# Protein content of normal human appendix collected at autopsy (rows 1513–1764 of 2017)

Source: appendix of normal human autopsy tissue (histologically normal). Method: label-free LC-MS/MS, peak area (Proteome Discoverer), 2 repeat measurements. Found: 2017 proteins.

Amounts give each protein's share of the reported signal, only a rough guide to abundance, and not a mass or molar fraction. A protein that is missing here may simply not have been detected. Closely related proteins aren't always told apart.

| Gene | Description | Abundance (ppm) | Found in |
| --- | --- | --- | --- |
| FYCO1 | FYVE and coiled-coil domain-containing protein 1 | 11 | 2/2 |
| SULT1A3 | Sulfotransferase 1A3 | 11 | 2/2 |
| SULT1A1 | Sulfotransferase 1A1 | 11 | 2/2 |
| HYOU1 | Hypoxia up-regulated protein 1 | 11 | 2/2 |
| PSMB9 | Proteasome subunit beta type-9 | 11 | 1/2 |
| DPP7 | Dipeptidyl peptidase 2 | 11 | 2/2 |
| IDH3G | Isocitrate dehydrogenase [NAD] subunit gamma, mitochondrial | 11 | 2/2 |
| AP2M1 | AP-2 complex subunit mu | 11 | 1/2 |
| IDE | Insulin-degrading enzyme | 11 | 1/2 |
| ISOC1 | Isochorismatase domain-containing protein 1 | 11 | 1/2 |
| EHD3 | EH domain-containing protein 3 | 11 | 2/2 |
| ACADS | Short-chain specific acyl-CoA dehydrogenase, mitochondrial | 11 | 2/2 |
| COPS4 | COP9 signalosome complex subunit 4 | 11 | 2/2 |
| PGLS | 6-phosphogluconolactonase | 11 | 2/2 |
| CHCHD3 | MICOS complex subunit MIC19 | 11 | 1/2 |
| HLA-DPA1 | HLA class II histocompatibility antigen, DP alpha 1 chain | 11 | 2/2 |
| RPL34 | Large ribosomal subunit protein eL34 | 11 | 2/2 |
| PITRM1 | Presequence protease, mitochondrial | 11 | 1/2 |
| COL28A1 | Collagen alpha-1(XXVIII) chain | 11 | 1/2 |
| GCLC | Glutamate--cysteine ligase catalytic subunit | 11 | 1/2 |
| CASP1 | Caspase-1 | 11 | 2/2 |
| RHOT1 | Mitochondrial Rho GTPase 1 | 11 | 1/2 |
| IGKV1-33 | Immunoglobulin kappa variable 1-33 | 11 | 2/2 |
| DCTN1 | Dynactin subunit 1 | 11 | 1/2 |
| SMARCC2 | SWI/SNF complex subunit SMARCC2 | 11 | 2/2 |
| PPP6R3 | Serine/threonine-protein phosphatase 6 regulatory subunit 3 | 11 | 2/2 |
| PI4KA | Phosphatidylinositol 4-kinase alpha | 11 | 2/2 |
| MBOAT7 | Membrane-bound acylglycerophosphatidylinositol O-acyltransferase MBOAT7 | 11 | 1/2 |
| KRAS | GTPase KRas | 11 | 1/2 |
| FER1L4 | Fer-1-like protein 4 | 11 | 1/2 |
| ALYREF | THO complex subunit 4 | 11 | 1/2 |
| AQP1 | Aquaporin-1 | 11 | 2/2 |
| COMP | Cartilage oligomeric matrix protein | 11 | 1/2 |
| AP1G1 | AP-1 complex subunit gamma-1 | 11 | 2/2 |
| MAPRE3 | Microtubule-associated protein RP/EB family member 3 | 11 | 1/2 |
| MAPRE2 | Microtubule-associated protein RP/EB family member 2 | 11 | 1/2 |
| IGLV3-25 | Immunoglobulin lambda variable 3-25 | 10 | 1/2 |
| SSB | Lupus La protein | 10 | 1/2 |
| LTBP4 | Latent-transforming growth factor beta-binding protein 4 | 10 | 2/2 |
| DTNB | Dystrobrevin beta | 10 | 1/2 |
| PSMD8 | 26S proteasome non-ATPase regulatory subunit 8 | 10 | 1/2 |
| ZG16 | Zymogen granule membrane protein 16 | 10 | 1/2 |
| HGS | Hepatocyte growth factor-regulated tyrosine kinase substrate | 10 | 1/2 |
| SLC2A2 | Solute carrier family 2, facilitated glucose transporter member 2 | 10 | 2/2 |
| IRAG1 | Inositol 1,4,5-triphosphate receptor associated 1 | 10 | 1/2 |
| KCNAB2 | Voltage-gated potassium channel subunit beta-2 | 10 | 2/2 |
| MT1H | Metallothionein-1H | 10 | 1/2 |
| EIF3A | Eukaryotic translation initiation factor 3 subunit A | 10 | 1/2 |
| CYFIP1 | Cytoplasmic FMR1-interacting protein 1 | 10 | 2/2 |
| GUCY1A1 | Guanylate cyclase soluble subunit alpha-1 | 10 | 2/2 |
| PPP1R12A | Protein phosphatase 1 regulatory subunit 12A | 10 | 1/2 |
| FCGRT | IgG receptor FcRn large subunit p51 | 9.9 | 2/2 |
| EHD4 | EH domain-containing protein 4 | 9.9 | 2/2 |
| PSMF1 | Proteasome inhibitor PI31 subunit | 9.9 | 1/2 |
| STIM1 | Stromal interaction molecule 1 | 9.9 | 2/2 |
| STK24 | Serine/threonine-protein kinase 24 | 9.9 | 2/2 |
| NDUFB9 | NADH dehydrogenase [ubiquinone] 1 beta subcomplex subunit 9 | 9.8 | 1/2 |
| KNL1 | Outer kinetochore KNL1 complex subunit KNL1 | 9.8 | 1/2 |
| MYO9B | Unconventional myosin-IXb | 9.7 | 1/2 |
| COMMD2 | COMM domain-containing protein 2 | 9.7 | 2/2 |
| FMC1 | Protein FMC1 homolog | 9.6 | 2/2 |
| DNAJB4 | DnaJ homolog subfamily B member 4 | 9.6 | 1/2 |
| CD109 | CD109 antigen | 9.6 | 2/2 |
| PAICS | Bifunctional phosphoribosylaminoimidazole carboxylase/phosphoribosylaminoimidazole succinocarboxamide synthetase | 9.6 | 2/2 |
| CALU | Calumenin | 9.6 | 1/2 |
| SEC24C | Protein transport protein Sec24C | 9.6 | 2/2 |
| ADAR | Double-stranded RNA-specific adenosine deaminase | 9.5 | 2/2 |
| STX7 | Syntaxin-7 | 9.5 | 1/2 |
| APPL1 | DCC-interacting protein 13-alpha | 9.5 | 1/2 |
| DNAJA1 | DnaJ homolog subfamily A member 1 | 9.5 | 1/2 |
| PDCD5 | Programmed cell death protein 5 | 9.5 | 2/2 |
| CSNK2B | Casein kinase II subunit beta | 9.4 | 1/2 |
| PCOLCE | Procollagen C-endopeptidase enhancer 1 | 9.3 | 1/2 |
| COBLL1 | Cordon-bleu protein-like 1 | 9.3 | 1/2 |
| TRIM28 | Transcription intermediary factor 1-beta | 9.3 | 1/2 |
| ELANE | Neutrophil elastase | 9.3 | 1/2 |
| CEACAM8 | Cell adhesion molecule CEACAM8 | 9.2 | 2/2 |
| CTBP1 | C-terminal-binding protein 1 | 9.2 | 1/2 |
| RTCA | RNA 3'-terminal phosphate cyclase | 9.2 | 2/2 |
| TMED4 | Transmembrane emp24 domain-containing protein 4 | 9.1 | 1/2 |
| CDC37 | Hsp90 co-chaperone Cdc37 | 9 | 1/2 |
| EEA1 | Early endosome antigen 1 | 9 | 1/2 |
| ALDH18A1 | Delta-1-pyrroline-5-carboxylate synthase | 9 | 1/2 |
| NT5E | 5'-nucleotidase | 9 | 2/2 |
| APEH | Acylamino-acid-releasing enzyme | 8.9 | 1/2 |
| PGRMC2 | Membrane-associated progesterone receptor component 2 | 8.8 | 2/2 |
| SARS1 | Serine--tRNA ligase, cytoplasmic | 8.7 | 1/2 |
| MYO19 | Unconventional myosin-XIX | 8.7 | 1/2 |
| C2orf72 | Uncharacterized protein C2orf72 | 8.7 | 1/2 |
| CC2D2B | Protein CC2D2B | 8.6 | 1/2 |
| PSMB1 | Proteasome subunit beta type-1 | 8.5 | 1/2 |
| RARS1 | Arginine--tRNA ligase, cytoplasmic | 8.5 | 2/2 |
| HS1BP3 | HCLS1-binding protein 3 | 8.5 | 1/2 |
| LYVE1 | Lymphatic vessel endothelial hyaluronic acid receptor 1 | 8.5 | 2/2 |
| CARS1 | Cysteine--tRNA ligase, cytoplasmic | 8.4 | 2/2 |
| SNRPD2 | Small nuclear ribonucleoprotein Sm D2 | 8.4 | 2/2 |
| EXOC4 | Exocyst complex component 4 | 8.4 | 2/2 |
| SGCE | Epsilon-sarcoglycan | 8.4 | 1/2 |
| COASY | Bifunctional coenzyme A synthase | 8.4 | 2/2 |
| FUBP1 | Far upstream element-binding protein 1 | 8.3 | 2/2 |
| CNPY2 | Protein canopy homolog 2 | 8.3 | 1/2 |
| BLM | RecQ-like DNA helicase BLM | 8.3 | 1/2 |
| RECQL | ATP-dependent DNA helicase Q1 | 8.3 | 1/2 |
| APRT | Adenine phosphoribosyltransferase | 8.3 | 2/2 |
| C7 | Complement component C7 | 8.3 | 2/2 |
| ZMPSTE24 | CAAX prenyl protease 1 homolog | 8.3 | 1/2 |
| TOR1AIP1 | Torsin-1A-interacting protein 1 | 8.2 | 2/2 |
| EIF3I | Eukaryotic translation initiation factor 3 subunit I | 8.2 | 1/2 |
| NDUFA6 | NADH dehydrogenase [ubiquinone] 1 alpha subcomplex subunit 6 | 8.2 | 1/2 |
| CFD | Complement factor D | 8.2 | 1/2 |
| RPS6KA2 | Ribosomal protein S6 kinase alpha-2 | 8.2 | 1/2 |
| CUL5 | Cullin-5 | 8.1 | 2/2 |
| ALCAM | CD166 antigen | 8.1 | 2/2 |
| SORBS3 | Vinexin | 8.1 | 1/2 |
| PTPN11 | Tyrosine-protein phosphatase non-receptor type 11 | 8.1 | 1/2 |
| MACF1 | Microtubule-actin cross-linking factor 1, isoforms 1/2/3/4/5 | 8.1 | 2/2 |
| HEXA | Beta-hexosaminidase subunit alpha | 8.1 | 2/2 |
| FKBP4 | Peptidyl-prolyl cis-trans isomerase FKBP4 | 8.1 | 1/2 |
| SRPRA | Signal recognition particle receptor subunit alpha | 8 | 1/2 |
| DPP3 | Dipeptidyl peptidase 3 | 7.9 | 1/2 |
| NIT1 | Deaminated glutathione amidase | 7.9 | 1/2 |
| SIRT3 | NAD-dependent protein deacetylase sirtuin-3, mitochondrial | 7.9 | 1/2 |
| MATN2 | Matrilin-2 | 7.9 | 1/2 |
| DCTN4 | Dynactin subunit 4 | 7.9 | 2/2 |
| CUL2 | Cullin-2 | 7.8 | 2/2 |
| CSRP2 | Cysteine and glycine-rich protein 2 | 7.8 | 1/2 |
| UNC45A | Protein unc-45 homolog A | 7.8 | 1/2 |
| BRCC3 | Lys-63-specific deubiquitinase BRCC36 | 7.8 | 1/2 |
| PITPNA | Phosphatidylinositol transfer protein alpha isoform | 7.8 | 2/2 |
| PITPNB | Phosphatidylinositol transfer protein beta isoform | 7.8 | 2/2 |
| VPS51 | Vacuolar protein sorting-associated protein 51 homolog | 7.8 | 1/2 |
| USP9X | Ubiquitin carboxyl-terminal hydrolase 9X | 7.7 | 1/2 |
| IFIT5 | Interferon-induced protein with tetratricopeptide repeats 5 | 7.7 | 1/2 |
| MT-ND4 | NADH-ubiquinone oxidoreductase chain 4 | 7.7 | 1/2 |
| ANP32B | Acidic leucine-rich nuclear phosphoprotein 32 family member B | 7.7 | 1/2 |
| ARPC1B | Actin-related protein 2/3 complex subunit 1B | 7.7 | 1/2 |
| PRUNE2 | Protein prune homolog 2 | 7.6 | 1/2 |
| LRRC40 | Leucine-rich repeat-containing protein 40 | 7.6 | 2/2 |
| ITPR1 | Inositol 1,4,5-trisphosphate-gated calcium channel ITPR1 | 7.6 | 2/2 |
| ITPR2 | Inositol 1,4,5-trisphosphate-gated calcium channel ITPR2 | 7.6 | 2/2 |
| LNPEP | Leucyl-cystinyl aminopeptidase | 7.6 | 1/2 |
| PDXDC1 | Pyridoxal-dependent decarboxylase domain-containing protein 1 | 7.6 | 2/2 |
| STK25 | Serine/threonine-protein kinase 25 | 7.6 | 1/2 |
| STK26 | Serine/threonine-protein kinase 26 | 7.6 | 1/2 |
| AKT2 | RAC-beta serine/threonine-protein kinase | 7.5 | 1/2 |
| IGHV3-9 | Immunoglobulin heavy variable 3-9 | 7.5 | 1/2 |
| MGLL | Monoglyceride lipase | 7.5 | 2/2 |
| FRMPD1 | FERM and PDZ domain-containing protein 1 | 7.5 | 2/2 |
| NEXN | Nexilin | 7.4 | 1/2 |
| LSAMP | Limbic system-associated membrane protein | 7.4 | 1/2 |
| COPS5 | COP9 signalosome complex subunit 5 | 7.4 | 2/2 |
| LARP1B | La-related protein 1B | 7.4 | 2/2 |
| LARP1 | La-related protein 1 | 7.4 | 2/2 |
| HSD17B12 | Very-long-chain 3-oxoacyl-CoA reductase | 7.3 | 1/2 |
| UBE3B | Ubiquitin-protein ligase E3B | 7.3 | 1/2 |
| EFTUD2 | 116 kDa U5 small nuclear ribonucleoprotein component | 7.3 | 2/2 |
| NAPG | Gamma-soluble NSF attachment protein | 7.3 | 2/2 |
| CDA | Cytidine deaminase | 7.3 | 1/2 |
| THBS1 | Thrombospondin-1 | 7.3 | 1/2 |
| EFHD1 | EF-hand domain-containing protein D1 | 7.3 | 1/2 |
| ACAT2 | Acetyl-CoA acetyltransferase, cytosolic | 7.3 | 1/2 |
| UAP1 | UDP-N-acetylhexosamine pyrophosphorylase | 7.2 | 1/2 |
| LYPLAL1 | Lysophospholipase-like protein 1 | 7.2 | 1/2 |
| SH3GLB1 | Endophilin-B1 | 7.2 | 2/2 |
| UROD | Uroporphyrinogen decarboxylase | 7.2 | 1/2 |
| SEC61A2 | Protein transport protein Sec61 subunit alpha isoform 2 | 7.1 | 1/2 |
| SH3GLB2 | Endophilin-B2 | 7.1 | 2/2 |
| PRKAG1 | 5'-AMP-activated protein kinase subunit gamma-1 | 7.1 | 2/2 |
| MCCC2 | Methylcrotonoyl-CoA carboxylase beta chain, mitochondrial | 7.1 | 2/2 |
| ROCK1 | Rho-associated protein kinase 1 | 7.1 | 2/2 |
| CTPS1 | CTP synthase 1 | 7 | 1/2 |
| SEC31A | Protein transport protein Sec31A | 7 | 1/2 |
| UBA6 | Ubiquitin-like modifier-activating enzyme 6 | 7 | 1/2 |
| H6PD | GDH/6PGL endoplasmic bifunctional protein | 6.9 | 1/2 |
| VPS25 | Vacuolar protein-sorting-associated protein 25 | 6.8 | 1/2 |
| NUCB1 | Nucleobindin-1 | 6.8 | 2/2 |
| DAB2 | Disabled homolog 2 | 6.8 | 2/2 |
| USO1 | General vesicular transport factor p115 | 6.8 | 2/2 |
| ARHGDIB | Rho GDP-dissociation inhibitor 2 | 6.8 | 1/2 |
| CPT2 | Carnitine O-palmitoyltransferase 2, mitochondrial | 6.8 | 1/2 |
| DNPH1 | 5-hydroxymethyl-dUMP N-hydrolase | 6.8 | 1/2 |
| SRP14 | Signal recognition particle 14 kDa protein | 6.7 | 1/2 |
| TRAM1 | Translocating chain-associated membrane protein 1 | 6.7 | 1/2 |
| METAP2 | Methionine aminopeptidase 2 | 6.7 | 1/2 |
| NEK7 | Serine/threonine-protein kinase Nek7 | 6.6 | 1/2 |
| PPIL3 | Peptidyl-prolyl cis-trans isomerase-like 3 | 6.6 | 1/2 |
| PSMB5 | Proteasome subunit beta type-5 | 6.6 | 1/2 |
| ENOPH1 | Enolase-phosphatase E1 | 6.6 | 1/2 |
| TTC38 | Tetratricopeptide repeat protein 38 | 6.6 | 1/2 |
| TIGAR | Fructose-2,6-bisphosphatase TIGAR | 6.6 | 1/2 |
| SNTB1 | Beta-1-syntrophin | 6.6 | 1/2 |
| SAE1 | SUMO-activating enzyme subunit 1 | 6.5 | 1/2 |
| PLRG1 | Pleiotropic regulator 1 | 6.5 | 1/2 |
| CPVL | Probable serine carboxypeptidase CPVL | 6.5 | 1/2 |
| GGH | Gamma-glutamyl hydrolase | 6.5 | 1/2 |
| NAGA | Alpha-N-acetylgalactosaminidase | 6.5 | 1/2 |
| SLC2A4 | Solute carrier family 2, facilitated glucose transporter member 4 | 6.4 | 2/2 |
| RAI14 | Ankycorbin | 6.4 | 1/2 |
| PRKAR2A | cAMP-dependent protein kinase type II-alpha regulatory subunit | 6.4 | 1/2 |
| SMAD3 | Mothers against decapentaplegic homolog 3 | 6.4 | 1/2 |
| ABHD10 | Palmitoyl-protein thioesterase ABHD10, mitochondrial | 6.4 | 1/2 |
| DNAJC11 | DnaJ homolog subfamily C member 11 | 6.4 | 1/2 |
| NQO2 | Ribosyldihydronicotinamide dehydrogenase [quinone] | 6.4 | 1/2 |
| PLIN3 | Perilipin-3 | 6.3 | 1/2 |
| NAE1 | NEDD8-activating enzyme E1 regulatory subunit | 6.3 | 1/2 |
| ABHD11 | sn-1-specific diacylglycerol lipase ABHD11 | 6.3 | 1/2 |
| DYNC1LI1 | Cytoplasmic dynein 1 light intermediate chain 1 | 6.3 | 1/2 |
| DPM1 | Dolichol-phosphate mannosyltransferase subunit 1 | 6.3 | 1/2 |
| SRPRB | Signal recognition particle receptor subunit beta | 6.3 | 1/2 |
| MTX2 | Metaxin-2 | 6.2 | 1/2 |
| CHCHD2 | Coiled-coil-helix-coiled-coil-helix domain-containing protein 2 | 6.2 | 1/2 |
| OPA1 | Dynamin-like GTPase OPA1, mitochondrial | 6.2 | 1/2 |
| C8G | Complement component C8 gamma chain | 6.2 | 1/2 |
| UBA7 | Ubiquitin-like modifier-activating enzyme 7 | 6.2 | 1/2 |
| ECPAS | Proteasome adapter and scaffold protein ECM29 | 6.2 | 1/2 |
| PCYOX1L | Prenylcysteine oxidase 1-like | 6.1 | 1/2 |
| VAMP7 | Vesicle-associated membrane protein 7 | 6.1 | 1/2 |
| SNX6 | Sorting nexin-6 | 6.1 | 2/2 |
| UGT2A3 | UDP-glucuronosyltransferase 2A3 | 6.1 | 1/2 |
| UGT2A1 | UDP-glucuronosyltransferase 2A1 | 6.1 | 1/2 |
| LGALS9 | Galectin-9 | 6.1 | 1/2 |
| DDX4 | Probable ATP-dependent RNA helicase DDX4 | 6.1 | 1/2 |
| PRKAA1 | 5'-AMP-activated protein kinase catalytic subunit alpha-1 | 6.1 | 1/2 |
| TIMM13 | Mitochondrial import inner membrane translocase subunit Tim13 | 6 | 1/2 |
| PFDN4 | Prefoldin subunit 4 | 5.9 | 1/2 |
| NOMO2 | BOS complex subunit NOMO2 | 5.9 | 1/2 |
| NOMO1 | BOS complex subunit NOMO1 | 5.9 | 1/2 |
| FIS1 | Mitochondrial fission 1 protein | 5.9 | 1/2 |
| COPS2 | COP9 signalosome complex subunit 2 | 5.9 | 1/2 |
| FAM98A | Protein FAM98A | 5.9 | 2/2 |
| AGRN | Agrin | 5.9 | 2/2 |
| PURB | Transcriptional regulator protein Pur-beta | 5.8 | 1/2 |
| RPS6KA1 | Ribosomal protein S6 kinase alpha-1 | 5.8 | 1/2 |
| RPS6KA6 | Ribosomal protein S6 kinase alpha-6 | 5.8 | 1/2 |
| CHMP7 | Charged multivesicular body protein 7 | 5.8 | 2/2 |
| DNAH9 | Dynein axonemal heavy chain 9 | 5.8 | 1/2 |
| DNAH17 | Dynein axonemal heavy chain 17 | 5.8 | 1/2 |
| CNOT9 | CCR4-NOT transcription complex subunit 9 | 5.8 | 2/2 |
| FARSB | Phenylalanine--tRNA ligase beta subunit | 5.7 | 2/2 |
| MARS1 | Methionine--tRNA ligase, cytoplasmic | 5.7 | 1/2 |
| NOLC1 | Nucleolar and coiled-body phosphoprotein 1 | 5.7 | 1/2 |
| GGCT | Gamma-glutamylcyclotransferase | 5.7 | 1/2 |
| MECP2 | Methyl-CpG-binding protein 2 | 5.7 | 2/2 |
| IBA57 | Iron-sulfur cluster assembly factor IBA57, mitochondrial | 5.7 | 1/2 |
| SFXN3 | Sideroflexin-3 | 5.6 | 1/2 |
| MMUT | Methylmalonyl-CoA mutase, mitochondrial | 5.6 | 1/2 |
| PRCP | Lysosomal Pro-X carboxypeptidase | 5.6 | 1/2 |
| OAT | Ornithine aminotransferase, mitochondrial | 5.6 | 1/2 |
| CRKL | Crk-like protein | 5.6 | 1/2 |
| UBE2L5 | Ubiquitin-conjugating enzyme E2 L5 | 5.5 | 1/2 |
| ITPR3 | Inositol 1,4,5-trisphosphate-gated calcium channel ITPR3 | 5.5 | 1/2 |
| SH3BGRL2 | SH3 domain-binding glutamic acid-rich-like protein 2 | 5.5 | 1/2 |